# Hippuric acid

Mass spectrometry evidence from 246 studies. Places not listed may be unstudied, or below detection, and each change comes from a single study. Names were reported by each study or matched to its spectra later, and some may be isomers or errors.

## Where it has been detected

- blood plasma (Homo sapiens)	42 studies
- blood serum (Homo sapiens)	27 studies
- blood serum (Mus musculus)	23 studies
- blood plasma (Mus musculus)	19 studies
- urine (Homo sapiens)	14 studies
- liver (Mus musculus)	12 studies
- feces (Homo sapiens)	7 studies
- heart (Mus musculus)	7 studies
- feces (Mus musculus)	4 studies
- lung (Mus musculus)	4 studies
- kidney (Mus musculus)	4 studies
- blood plasma (Rattus norvegicus)	4 studies
- saliva (Homo sapiens)	3 studies
- liver (Homo sapiens)	3 studies
- blood (Homo sapiens)	3 studies
- uterine fluid (Bos taurus)	2 studies
- skeletal muscle (Bos taurus)	2 studies
- breast milk (Homo sapiens)	2 studies
- cerebrospinal fluid (Homo sapiens)	2 studies
- CD8+ T cells (Mus musculus)	2 studies
- cecal contents (Mus musculus with Clostridium sporogenes)	2 studies
- feces (Mus musculus with Clostridium sporogenes)	2 studies
- urine (Mus musculus)	2 studies
- urine (Mus musculus with Clostridium sporogenes)	2 studies
- cecal contents (Mus musculus)	2 studies
- frontal cortex (Mus musculus)	2 studies
- colon (Mus musculus)	2 studies
- gastrocnemius muscle (Mus musculus)	2 studies
- liver (Rattus norvegicus)	2 studies
- hippocampus (Rattus norvegicus)	2 studies
- right ventricle (Rattus norvegicus)	2 studies
- lung (Rattus norvegicus)	2 studies
- eggs (Aedes albopictus)	1 study
- blood serum (Bos indicus)	1 study
- blood serum (Bos taurus)	1 study
- blood plasma (Bos taurus)	1 study
- blood serum (Canis lupus familiaris)	1 study
- MDCK cells (Canis lupus familiaris)	1 study
- blood plasma (Capra hircus)	1 study
- milk (Capra hircus)	1 study
- embryo (Danio rerio)	1 study
- cultured cells (Eggerthella lenta)	1 study
- cultured cells (Fusobacterium nucleatum)	1 study
- kidney cancer cell lines (Homo sapiens)	1 study
- large intestine cancer cell lines (Homo sapiens)	1 study
- liver cancer cell lines (Homo sapiens)	1 study
- lung cancer cell lines (Homo sapiens)	1 study
- esophagus cancer cell lines (Homo sapiens)	1 study
- ovary cancer cell lines (Homo sapiens)	1 study
- pancreas cancer cell lines (Homo sapiens)	1 study
- pleura cancer cell lines (Homo sapiens)	1 study
- pancreas (Homo sapiens)	1 study
- scalp (Homo sapiens)	1 study
- melanoma cells (Homo sapiens)	1 study
- pancreatic cyst fluid (Homo sapiens)	1 study
- fibroblasts (Homo sapiens)	1 study
- BeWo cells (Homo sapiens)	1 study
- HT-29 cells (Homo sapiens)	1 study
- cord blood plasma (Homo sapiens)	1 study
- blood serum (Homo sapiens with Plasmodium falciparum)	1 study
- jejunum lumen (Homo sapiens)	1 study
- xenograft tumor (Homo sapiens with Mus musculus)	1 study
- HOG cells (Homo sapiens)	1 study
- intestinal lumen (Homo sapiens)	1 study
- stool (Homo sapiens)	1 study
- neutrophils (Homo sapiens)	1 study
- thyroid (Homo sapiens)	1 study
- left ventricle (Homo sapiens)	1 study
- amniotic fluid (Homo sapiens)	1 study
- red blood cells (Homo sapiens)	1 study
- primary tumor (Homo sapiens)	1 study
- metastatic tumor (Homo sapiens)	1 study
- U2OS cells (Homo sapiens)	1 study
- HT-1080 cells (Homo sapiens)	1 study
- A549 cells (Homo sapiens)	1 study
- vitreous humor (Homo sapiens)	1 study
- HEK293T cells (Homo sapiens)	1 study
- kidney (Homo sapiens)	1 study
- liver (Macaca fascicularis)	1 study
- blood serum (Macaca fascicularis)	1 study
- hepatic portal vein serum (Macaca fascicularis)	1 study
- blood plasma (Macaca mulatta)	1 study
- feces (Mus musculus with Bacteroides acidifaciens)	1 study
- placenta (Mus musculus)	1 study
- blood serum (Mus musculus with Pseudomonas aeruginosa)	1 study
- blood (Mus musculus)	1 study
- kidney cortex (Mus musculus)	1 study
- cecal contents (Mus musculus with Bacteroides thetaiotaomicron)	1 study
- feces (Mus musculus with Bacteroides thetaiotaomicron)	1 study
- blood serum (Mus musculus with Bacteroides thetaiotaomicron with Collinsella aerofaciens with Eubacterium rectale with Parabacteroides distasonis with Edwardsiella tarda with Clostridium sporogenes)	1 study
- blood serum (Mus musculus with Clostridium sporogenes)	1 study
- blood serum (Mus musculus with Anaerostipes sp.)	1 study
- urine (Mus musculus with Bacteroides thetaiotaomicron with Collinsella aerofaciens with Eubacterium rectale with Parabacteroides distasonis with Edwardsiella tarda with Clostridium sporogenes)	1 study
- urine (Mus musculus with Anaerostipes sp.)	1 study
- urine (Mus musculus with Citrobacter portucalensis)	1 study
- blood serum (Mus musculus with Citrobacter portucalensis)	1 study
- blood plasma (Mus musculus with Plasmodium chabaudi)	1 study
- cecum (Mus musculus with Escherichia coli)	1 study
- tumor-infiltrating neutrophils (Mus musculus)	1 study
- cerebrospinal fluid (Mus musculus)	1 study
- intestinal epithelial cells (Mus musculus)	1 study
- kidney epithelial cells (Mus musculus)	1 study
- spleen (Mus musculus)	1 study
- cultured kidney cells (Mus musculus)	1 study
- colon contents (Mus musculus)	1 study
- bone marrow-derived macrophages (Mus musculus)	1 study
- small intestine (Mus musculus)	1 study
- colon mucosa (Mus musculus)	1 study
- extraocular muscle (Mus musculus)	1 study
- quadriceps muscle (Mus musculus)	1 study
- stomach contents (Mus musculus)	1 study
- proximal small intestine contents (Mus musculus)	1 study
- mid small intestine contents (Mus musculus)	1 study
- distal small intestine contents (Mus musculus)	1 study
- white adipose tissue (Mus musculus)	1 study
- feces (Mus musculus with Limosilactobacillus reuteri)	1 study
- bronchoalveolar lavage fluid (Mus musculus)	1 study
- Pfa1 cells (Mus musculus)	1 study
- extensor digitorum longus muscle (Mus musculus)	1 study
- soleus muscle (Mus musculus)	1 study
- lung tumor-derived cell lines (Mus musculus)	1 study
- astrocytes (Mus musculus)	1 study
- blood serum (Rattus norvegicus)	1 study
- amniotic fluid (Rattus norvegicus)	1 study
- hypothalamus (Rattus norvegicus)	1 study
- gastrocnemius muscle (Rattus norvegicus)	1 study
- heart (Rattus norvegicus)	1 study
- kidney (Rattus norvegicus)	1 study
- colon (Rattus norvegicus)	1 study
- spleen (Rattus norvegicus)	1 study
- ovary (Rattus norvegicus)	1 study
- small intestine (Rattus norvegicus)	1 study
- brown adipose tissue (Rattus norvegicus)	1 study
- white adipose tissue (Rattus norvegicus)	1 study
- vena cava (Rattus norvegicus)	1 study
- cerebrospinal fluid (Rattus norvegicus)	1 study
- cerebral cortex (Rattus norvegicus)	1 study
- adult female worms (Schistosoma mansoni)	1 study
- blood plasma (Sorex araneus)	1 study
- liver (Sus scrofa)	1 study
- blood plasma (Tamiasciurus hudsonicus)	1 study
- flag leaf (Triticum aestivum)	1 study
- small intestine contents (microbial community with Mus musculus)	1 study
- dental plaque (microbial community with Homo sapiens)	1 study

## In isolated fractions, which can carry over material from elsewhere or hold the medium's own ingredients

- cultured cells, culture medium (Acutalibacter muris)	1 study
- cultured cells, culture medium (Akkermansia muciniphila)	1 study
- cultured cells, culture medium (Bacteroides caecimuris)	1 study
- cultured cells, culture medium (Bifidobacterium animalis)	1 study
- cultured cells, culture medium (Blautia coccoides)	1 study
- cultured cells, culture medium (Clostridium innocuum)	1 study
- cultured cells, culture medium (Enterococcus faecalis)	1 study
- cultured cells, ethyl acetate extract of culture broth (Escherichia coli)	1 study
- cultured cells, culture medium (Flavonifractor plautii)	1 study
- BeWo cells, culture medium (Homo sapiens)	1 study
- breast milk, fat fraction (Homo sapiens)	1 study
- breast milk, skim fraction (Homo sapiens)	1 study
- culture medium (Homo sapiens)	1 study
- cultured cells, culture medium (Limosilactobacillus reuteri)	1 study
- cultured cells, culture medium (Muribaculum intestinale)	1 study
- heart interstitial fluid, interstitial fluid (Mus musculus)	1 study
- kidney interstitial fluid, interstitial fluid (Mus musculus)	1 study
- liver interstitial fluid, interstitial fluid (Mus musculus)	1 study
- lung interstitial fluid, interstitial fluid (Mus musculus)	1 study
- culture medium (Mus musculus)	1 study
- brain, tissue homogenate supernatant (Mus musculus with Staphylococcus aureus)	1 study
- galea, tissue homogenate supernatant (Mus musculus with Staphylococcus aureus)	1 study
- periprosthetic tissue, tissue homogenate supernatant (Mus musculus with Staphylococcus aureus)	1 study
- HEC-1-A cells, culture medium (Streptococcus pyogenes with Homo sapiens)	1 study
- cultured cells, culture medium (Turicimonas muris)	1 study
- cultured cells, culture medium (Veillonella parvula)	1 study
- reactor water, culture medium (microbial community)	1 study

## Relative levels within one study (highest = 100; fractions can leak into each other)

- Mus musculus: kidney 100, lung 27, liver 20, heart 17
- Mus musculus: kidney interstitial fluid interstitial fluid 100, lung interstitial fluid interstitial fluid 24, liver interstitial fluid interstitial fluid 20, heart interstitial fluid interstitial fluid 13

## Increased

- IL-1α plus S3QEL1.2 vs IL-1α alone, in primary astrocytes cultured from cortex and hippocampus of postnatal wild-type mice: 1.5x (n=4)
- 120 min after oral glucose load vs fasting, in PCOS, in EDTA blood samples from adolescents: 8.1x (n=13)
- six-member bacterial community vs germ-free, in serum of adult male Swiss Webster mice: 20x (n=5)
- conventional microbiota vs germ-free, in serum of adult male Swiss Webster mice: 6.8x (n=3)
- chronic 1% CCl4 vs olive oil control, in serum of adult mice: 1.9x (n=6)
- chronic 10% CCl4 vs olive oil control, in serum of adult mice: 2.2x (n=6)
- fiber-rich diet vs fiber-free diet, in serum of specific-pathogen-free female BALB/c mice: quantified only in Fiber-rich (n=4)
- ad libitum vs isocaloric feeding, both non-cachectic C26, in serum of adult male CD2F1 mice bearing C26 colon carcinoma tumors: 6.8x (n=10)
- bleomycin (1 week) vs saline, in bronchoalveolar lavage fluid of adult male C57BL/6 mice: 2.4x (n=6)
- bleomycin (2 weeks) vs saline, in bronchoalveolar lavage fluid of adult male C57BL/6 mice: 4.4x (n=6)
- bleomycin (4 weeks) vs saline, in bronchoalveolar lavage fluid of adult male C57BL/6 mice: 2.9x (n=6)
- streptomycin treatment vs untreated, in cecal contents of adult C57BL/6 mice: quantified only in Cecum streptomycin (n=4)
- Clostridium sporogenes mono-colonization vs germ-free, in cecal contents of adult male Swiss Webster mice: 8.5x (n=4)
- intestinal epithelium-specific TIGAR knockout vs wild type, both with DSS, in colon tissue of TIGAR-floxed mice: 2.8x (n=3)
- Noxa knockdown vs control lentivirus, in human cultured cells stably transduced with lentivirus: 1.7x (n=3)
- Clostridium sporogenes mono-colonization vs germ-free, in feces of adult male Swiss Webster mice: 5.3x (n=4)
- age 2 months vs birth, in feces of infants and young children: 2.9x (n=40)
- age 6 months vs birth, in feces of infants and young children: 5.7x (n=40)
- grain-based chow vs low-fiber purified diet, both with anti-PD-1, in feces of female C57BL/6J mice bearing subcutaneous tumors: 2.4x (n=6)
- 2-deoxyglucose vs saline, in frontal cortex of mice: 4.2x (n=5)
- Clostridium sporogenes colonization vs germ-free, in MCAD+/+ mice, in urine of gnotobiotic mice: 56x (n=11)
- Clostridium sporogenes colonization vs germ-free, in MCAD-/- mice, in urine of gnotobiotic mice: 42x (n=12)
- six-member bacterial community vs germ-free, in urine of adult male Swiss Webster mice: 16x (n=3)
- conventional microbiota vs germ-free, in urine of adult male Swiss Webster mice: 11x (n=3)
- Clostridium sporogenes mono-colonization vs germ-free, in urine of adult male Swiss Webster mice: 23x (n=3)
- metformin treatment vs control, in urine of healthy adult men: 5.9x (n=20)

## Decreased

- high-fat diet vs normal diet, in blood plasma of C57BL/6 mice: quantified only in normal diet (n=5)
- Wilson disease vs healthy, in blood plasma from people: 2.5x (n=15)
- obesity without neuropathy vs lean controls, in blood plasma of obese adults vs blood plasma of lean adults without neuropathy: 2x (n=43)
- high-dose glucagon infusion 4 h vs before infusion, in blood plasma of healthy adults with overweight or obesity: 2x (n=10)
- high-fat diet for 10 weeks vs chow diet, both in adult mice, in blood plasma of male C57BL/6 mice: 15x (n=10)
- young (8-12 weeks) vs adult (24-28 weeks), both on chow diet, in blood plasma of male C57BL/6 mice: 13x (n=10)
- high-fat diet vs chow diet, in cardiac puncture plasma of male C57BL/6J mice: 6.7x (n=8)
- 3 h after sprint-interval exercise vs before exercise, in blood plasma of untrained adult men in the sprint-interval exercise arm: 1.6x (n=10)
- trauma patients vs healthy volunteers, in serum from adult volunteers vs serum from healthy adult volunteers: 3.5x (n=6)
- 16 h fast vs fed, wild type, in serum of 15-month-old male mice: 5.2x (n=6)
- 16 h fast vs fed, SIRT1 overexpression, in serum of 15-month-old male mice: 3.4x (n=7)
- 4 h fast vs fed, SIRT1 overexpression, in serum of 15-month-old male mice: 1.6x (n=7)
- 16 h fast vs fed, SIRT6 overexpression, in serum of 15-month-old male mice: 4.6x (n=6)
- 4 h fast vs fed, SIRT6 overexpression, in serum of 15-month-old male mice: 2.6x (n=6)
- fldC mutant vs wild-type Clostridium sporogenes colonization, in serum of germ-free Swiss Webster mice mono-colonized with Clostridium sporogenes: 4.5x (n=5)
- 8% hypoxia for 2 days vs normoxia, in serum of mice: 10x (n=8)
- acute 5% CCl4 (single dose) vs olive oil control, in serum of adult mice: 2.5x (n=6)
- metronidazole vs untreated, in serum of C57BL/6J mice bearing orthotopic PDAC tumors: 44x (n=5)
- STZ plus high-fat diet (STAM) vs control at 7 weeks of age, in serum of male C57BL/6 STAM-model mice at 7 weeks of age: 3.2x (n=5)
- Sirt2 knockout vs wild type, in CD8+ T cells purified from mouse spleen and stimulated with anti-CD3 for 72 h: 2.5x (n=4)
- Bacteroides caecimuris culture vs uninoculated medium, in culture supernatant of Bacteroides caecimuris grown anaerobically in modified BHI broth vs uninoculated modified BHI broth processed like culture supernatants: 2.3x (n=4)
- Enterococcus faecalis culture vs uninoculated medium, in culture supernatant of Enterococcus faecalis grown anaerobically in modified BHI broth vs uninoculated modified BHI broth processed like culture supernatants: 1.6x (n=4)
- Muribaculum intestinale culture vs uninoculated medium, in culture supernatant of Muribaculum intestinale grown anaerobically in modified BHI broth vs uninoculated modified BHI broth processed like culture supernatants: 1.9x (n=4)
- Enterocloster clostridioformis culture vs uninoculated medium, in culture supernatant of Enterocloster clostridioformis grown anaerobically in modified BHI broth vs uninoculated modified BHI broth processed like culture supernatants: 120x (n=4); this study has 3 more such comparisons
- 48 h vs 6 h of growth in CHG medium, in anaerobic liquid cultures of Fusobacterium nucleatum (cells and medium): 1.6x (n=3)
- 48 h vs 6 h of growth in Mega medium, in anaerobic liquid cultures of Fusobacterium nucleatum (cells and medium): 3.7x (n=3)
- severe hyperglycemia (streptozotocin diabetes, standard insulin) vs non-diabetic control, in kidney cortex of male Sprague Dawley rats: 1.8x (n=12)
- Pseudomonas aeruginosa sepsis (18 h) vs saline infusion, in liver of pigs: 1.7x (n=9)
- hyperoxia (>95% O2) vs room air, saline-treated, in lungs of adult female C57BL/6 mice: 9.8x (n=3)
- day 14 vs day 3 post-infection, in periprosthetic tissue homogenate supernatant from C57BL/6J mice with S. aureus prosthetic joint infection: 2.2x (n=5)
- fldC mutant vs wild-type Clostridium sporogenes colonization, in urine of germ-free Swiss Webster mice mono-colonized with Clostridium sporogenes: 44x (n=3)
- cows with metritis vs matched cows without metritis, on the day of metritis diagnosis, in uterine fluid of Holstein dairy cows: 2.1x (n=52)

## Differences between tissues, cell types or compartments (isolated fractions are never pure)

- galea vs brain, day 3 post-infection, in Mus musculus tissue homogenate supernatant: 2x higher (n=5)
- kidney vs heart, in Mus musculus: 4.2x higher (n=8)
- kidney vs heart interstitial fluid, in Mus musculus interstitial fluid: 5.3x higher (n=8)
- lung vs heart, in Mus musculus: 1.6x higher (n=7)
- lung vs heart interstitial fluid, in Mus musculus interstitial fluid: 2.3x higher (n=8)